== Toxin YeeF (yeeF), Bacillus subtilis [O31506] ==

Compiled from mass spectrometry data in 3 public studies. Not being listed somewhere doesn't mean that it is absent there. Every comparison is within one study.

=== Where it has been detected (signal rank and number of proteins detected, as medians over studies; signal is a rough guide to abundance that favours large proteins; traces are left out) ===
pellicle biofilm — no. 870 of 2500 (1 study)
cultured cells — no. 760 of 1700 (2 studies, 420 to 1100)

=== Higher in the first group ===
3% ethanol (60 min) vs untreated, in rsbRA/rsbS stop-codon strain [Bacillus subtilis PY79 cells with stop codons in rsbRA and rsbS and deletion of other stressosome components]: 4.4× (n=3)

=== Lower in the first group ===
3% ethanol (60 min) vs untreated [Bacillus subtilis PY79 wild-type cells]: 1.7× (n=3)
stressosome component deletion vs wild type, untreated [Bacillus subtilis PY79 cells with clean deletion of rsbRA-rsbS and all other stressosome components vs Bacillus subtilis PY79 wild-type cells]: 2.3× (n=3)
rsbRA and rsbS stop codons with other stressosome component deletions vs wild type, untreated [Bacillus subtilis PY79 cells with stop codons in rsbRA and rsbS and deletion of other stressosome components vs Bacillus subtilis PY79 wild-type cells]: 3.7× (n=3)